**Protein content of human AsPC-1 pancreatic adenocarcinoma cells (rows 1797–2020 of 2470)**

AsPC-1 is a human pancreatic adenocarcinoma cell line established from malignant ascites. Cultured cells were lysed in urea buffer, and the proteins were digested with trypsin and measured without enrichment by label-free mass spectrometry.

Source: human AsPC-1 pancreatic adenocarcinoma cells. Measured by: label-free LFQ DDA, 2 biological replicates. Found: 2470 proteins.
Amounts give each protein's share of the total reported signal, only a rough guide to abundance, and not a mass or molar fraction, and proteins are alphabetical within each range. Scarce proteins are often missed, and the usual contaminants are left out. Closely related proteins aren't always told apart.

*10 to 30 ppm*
L-aminoadipate-semialdehyde dehydrogenase-phosphopantetheinyl transferase (AASDHPPT); Abl interactor 1 (ABI1); Acetyl-coenzyme A synthetase 2-like, mitochondrial (ACSS1); Acireductone dioxygenase (ADI1); Adipogenesis regulatory factor (ADIRF); Aldehyde dehydrogenase family 3 member B1 (ALDH3B1); ADP-ribosylation factor GTPase-activating protein 1 (ARFGAP1); Brefeldin A-inhibited guanine nucleotide-exchange protein 1 (ARFGEF1).
ADP-ribosylation factor-like protein 3 (ARL3); Acid ceramidase (ASAH1); Ataxin-2 (ATXN2); Late secretory pathway protein AVL9 homolog (AVL9); Transcription regulator protein BACH1 (BACH1); 2-oxoisovalerate dehydrogenase subunit alpha, mitochondrial (BCKDHA); PAT complex subunit CCDC47 (CCDC47); Cyclin-dependent kinase 11A (CDK11A).
CCAAT/enhancer-binding protein zeta (CEBPZ); Ceramide transfer protein (CERT1); Calcineurin B homologous protein 1 (CHP1); Chromatin target of PRMT1 protein (CHTOP); Anamorsin (CIAPIN1); Cold-inducible RNA-binding protein (CIRBP); Claudin-3 (CLDN3); Bifunctional coenzyme A synthase (COASY).
Catechol O-methyltransferase (COMT); COP9 signalosome complex subunit 2 (COPS2); Coronin-2A (CORO2A); Cytochrome c oxidase subunit 7A2-like, mitochondrial (COX7A2L); Cleavage stimulation factor subunit 1 (CSTF1); CTP synthase 1 (CTPS1); Cullin-1 (CUL1); Cullin-2 (CUL2).
Plasma membrane ascorbate-dependent reductase CYBRD1 (CYBRD1); Diacylglycerol kinase alpha (DGKA); Dihydrofolate reductase (DHFR); Protein C-mannosyl-transferase DPY19L1 (DPY19L1); Probable rRNA-processing protein EBP2 (EBNA1BP2); Ethylmalonyl-CoA decarboxylase (ECHDC1); Proteasome adapter and scaffold protein ECM29 (ECPAS); EH domain-containing protein 2 (EHD2).
Eukaryotic initiation factor 4A-II (EIF4A2); Engulfment and cell motility protein 3 (ELMO3); Protein enabled homolog (ENAH); Alpha-endosulfine (ENSA); Mammalian ependymin-related protein 1 (EPDR1); Envoplakin (EVPL); Exocyst complex component 4 (EXOC4); FAS-associated death domain protein (FADD).
Protein FAM162A (FAM162A); Protein FAM50A (FAM50A); Ketosamine-3-kinase (FN3KRP); Protein farnesyltransferase/geranylgeranyltransferase type-1 subunit alpha (FNTA); N-acetylgalactosamine kinase (GALK2); Polypeptide N-acetylgalactosaminyltransferase 1 (GALNT1); Polypeptide N-acetylgalactosaminyltransferase 2 (GALNT2); Polypeptide N-acetylgalactosaminyltransferase 5 (GALNT5).
Lysosomal acid glucosylceramidase (GBA1); Golgi-specific brefeldin A-resistance guanine nucleotide exchange factor 1 (GBF1); Glycine cleavage system H protein, mitochondrial (GCSH); Geranylgeranyl pyrophosphate synthase (GGPS1); PDZ domain-containing protein GIPC1 (GIPC1); Glutaredoxin-1 (GLRX); Mannose-1-phosphate guanylyltransferase regulatory subunit alpha (GMPPA); Guanine nucleotide-binding protein G(i) subunit alpha-3 (GNAI3).
Guanine nucleotide-binding protein-like 3 (GNL3); Golgin subfamily B member 1 (GOLGB1); COP9 signalosome complex subunit 1 (GPS1); Haloacid dehalogenase-like hydrolase domain-containing protein 3 (HDHD3); HEAT repeat-containing protein 1 (HEATR1); Hexokinase HKDC1 (HKDC1); High mobility group protein B3 (HMGB3); Hydroxymethylglutaryl-CoA lyase, mitochondrial (HMGCL).
17-beta-hydroxysteroid dehydrogenase type 2 (HSD17B2); (3R)-3-hydroxyacyl-CoA dehydrogenase (HSD17B8); Isopentenyl-diphosphate Delta-isomerase 1 (IDI1); Interferon-induced 35 kDa protein (IFI35); Inositol polyphosphate 1-phosphatase (INPP1); Importin-9 (IPO9); Isochorismatase domain-containing protein 2 (ISOC2); IST1 homolog (IST1).
Integrin alpha-3 (ITGA3); Inositol-tetrakisphosphate 1-kinase (ITPK1); Kelch repeat and BTB domain-containing protein 11 (KBTBD11); Kinesin light chain 4 (KLC4); Kallikrein-10 (KLK10); GTPase KRas (KRAS); Laminin subunit alpha-3 (LAMA3); Laminin subunit gamma-2 (LAMC2).
Glutathione S-transferase LANCL1 (LANCL1); LIM and cysteine-rich domains protein 1 (LMCD1); Serine/threonine-protein kinase LMTK2 (LMTK2); Leucine-rich repeat-containing protein 1 (LRRC1); Protein LSM14 homolog A (LSM14A); Lipolysis-stimulated lipoprotein receptor (LSR); Mitogen-activated protein kinase kinase kinase kinase 4 (MAP4K4); Muscleblind-like protein 1 (MBNL1).
NAD-dependent malic enzyme, mitochondrial (ME2); 7SK snRNA methylphosphate capping enzyme (MEPCE); Mitochondrial fission factor (MFF); Methylated-DNA--protein-cysteine methyltransferase (MGMT); Large ribosomal subunit protein uL14m (MRPL14); Large ribosomal subunit protein bL17m (MRPL17); Large ribosomal subunit protein uL2m (MRPL2); Large ribosomal subunit protein bL28m (MRPL28).
Large ribosomal subunit protein mL37 (MRPL37); Small ribosomal subunit protein mS35 (MRPS35); Small ribosomal subunit protein uS7m (MRPS7); RNA-binding protein Musashi homolog 2 (MSI2); Metallothionein-2 (MT2A/MT1M/MT1G); Poly(A) RNA polymerase, mitochondrial (MTPAP); Metaxin-2 (MTX2); c-Myc-binding protein (MYCBP).
MYG1 exonuclease (MYG1); Myosin light chain kinase, smooth muscle (MYLK); NADH dehydrogenase [ubiquinone] 1 alpha subcomplex subunit 6 (NDUFA6); Negative elongation factor A (NELFA); NFU1 iron-sulfur cluster scaffold homolog, mitochondrial (NFU1); NHL repeat-containing protein 2 (NHLRC2); NIF3-like protein 1 (NIF3L1); N-myc-interactor (NMI).
Nucleolar protein 3 (NOL3); Nucleolar protein 6 (NOL6); 28S rRNA (cytosine(4447)-C(5))-methyltransferase (NOP2); Probable aminopeptidase NPEPL1 (NPEPL1); Nuclear protein localization protein 4 homolog (NPLOC4); Nuclear pore complex protein Nup107 (NUP107); Nuclear pore complex protein Nup133 (NUP133); Nuclear pore complex protein Nup214 (NUP214).
Nucleoporin Nup37 (NUP37); Nuclear pore glycoprotein p62 (NUP62); Nuclear pore complex protein Nup88 (NUP88); 2'-5'-oligoadenylate synthase 3 (OAS3); Overexpressed in colon carcinoma 1 protein (OCC1); Osteoclast-stimulating factor 1 (OSTF1); Succinyl-CoA:3-ketoacid coenzyme A transferase 1, mitochondrial (OXCT1); Protein kinase C and casein kinase substrate in neurons protein 3 (PACSIN3).
PALM2-AKAP2 fusion protein (PALM2AKAP2); PRKC apoptosis WT1 regulator protein (PAWR); Pericentriolar material 1 protein (PCM1); 2',5'-phosphodiesterase 12 (PDE12); [Pyruvate dehydrogenase [acetyl-transferring]]-phosphatase 1, mitochondrial (PDP1); Peroxisomal membrane protein PEX16 (PEX16); Peptidyl-prolyl cis-trans isomerase NIMA-interacting 1 (PIN1); DNA-directed RNA polymerase II subunit RPB2 (POLR2B).
Phosphopantothenate--cysteine ligase (PPCS); Protein phosphatase 3 catalytic subunit alpha (PPP3CA/PPP3CB); Calcineurin subunit B type 1 (PPP3R1); Serine/threonine-protein phosphatase 4 catalytic subunit (PPP4C); Serine/threonine-protein phosphatase 5 (PPP5C); Serine/threonine-protein phosphatase 6 regulatory subunit 3 (PPP6R3); 5'-AMP-activated protein kinase subunit beta-1 (PRKAB1); Major prion protein (PRNP).
26S proteasome non-ATPase regulatory subunit 9 (PSMD9); Polypyrimidine tract-binding protein 3 (PTBP3); Small ribosomal subunit protein mS39 (PTCD3); Tyrosine-protein phosphatase non-receptor type 23 (PTPN23); Putative peptidyl-tRNA hydrolase PTRHD1 (PTRHD1); Pseudouridylate synthase 7 homolog (PUS7); Pyrroline-5-carboxylate reductase 3 (PYCR3); Ras-related protein Rab-18 (RAB18).
Ras-related protein Rab-34 (RAB34); Rab3 GTPase-activating protein non-catalytic subunit (RAB3GAP2); Ras-related protein Ral-A (RALA); Rap1 GTPase-GDP dissociation stimulator 1 (RAP1GDS1); RNA-binding protein 10 (RBM10); Splicing factor 45 (RBM17); Receptor expression-enhancing protein 5 (REEP5); Replication factor C subunit 2 (RFC2).
Replication factor C subunit 4 (RFC4); GTP-binding protein Rheb (RHEB); Mitochondrial Rho GTPase 2 (RHOT2); Replication protein A 14 kDa subunit (RPA3); Regulation of nuclear pre-mRNA domain-containing protein 2 (RPRD2); Replication termination factor 2 (RTF2); Serine--tRNA ligase, mitochondrial (SARS2); Saccharopine dehydrogenase-like oxidoreductase (SCCPDH).
Succinate dehydrogenase [ubiquinone] iron-sulfur subunit, mitochondrial (SDHB); Splicing factor 3A subunit 2 (SF3A2); Splicing factor 3B subunit 4 (SF3B4); Endophilin-A2 (SH3GL1); Monocarboxylate transporter 4 (SLC16A3); Mitochondrial glutamate carrier 1 (SLC25A22); Structural maintenance of chromosomes protein 2 (SMC2); Structural maintenance of chromosomes protein 4 (SMC4).
Small nuclear ribonucleoprotein G (SNRPG/SNRPGP15); Nuclear autoantigen Sp-100 (SP100); SPRY domain-containing protein 4 (SPRYD4); Spectrin beta chain, non-erythrocytic 2 (SPTBN2); Serine palmitoyltransferase 1 (SPTLC1); Serine palmitoyltransferase 2 (SPTLC2); Signal recognition particle receptor subunit beta (SRPRB); Serine/threonine-protein kinase 10 (STK10).
Stomatin (STOM); Dolichyl-diphosphooligosaccharide--protein glycosyltransferase subunit STT3B (STT3B); E3 ubiquitin-protein ligase CHIP (STUB1); Extracellular sulfatase Sulf-2 (SULF2); Transcription elongation factor SPT5 (SUPT5H); Transforming acidic coiled-coil-containing protein 2 (TACC2); Translational activator of cytochrome c oxidase 1 (TACO1); Tubulin-specific chaperone E (TBCE).
F-box-like/WD repeat-containing protein TBL1XR1 (TBL1XR1); Transmembrane 9 superfamily member 4 (TM9SF4); Calcium load-activated calcium channel (TMCO1); Transmembrane protein 106B (TMEM106B); Transmembrane protein 176B (TMEM176B); Transmembrane protein 33 (TMEM33); Tensin-3 (TNS3); Mitochondrial import receptor subunit TOM34 (TOMM34).
Translocating chain-associated membrane protein 1 (TRAM1); E3 ubiquitin-protein ligase TRIM47 (TRIM47); Tetratricopeptide repeat protein 1 (TTC1); Tubulin gamma-1 chain (TUBG1/TUBG2); Nucleolar transcription factor 1 (UBTF); UBX domain-containing protein 4 (UBXN4); Ubiquitin-fold modifier 1 (UFM1); Uridine 5'-monophosphate synthase (UMPS).
Ubiquinol-cytochrome c reductase complex assembly factor 1 (UQCC1); Ubiquitin carboxyl-terminal hydrolase 10 (USP10); Ubiquitin carboxyl-terminal hydrolase 9X (USP9X); WASH complex subunit 4 (WASHC4); WD repeat-containing protein 36 (WDR36); WD repeat-containing protein 5 (WDR5); Synaptobrevin homolog YKT6 (YKT6); YLP motif-containing protein 1 (YLPM1).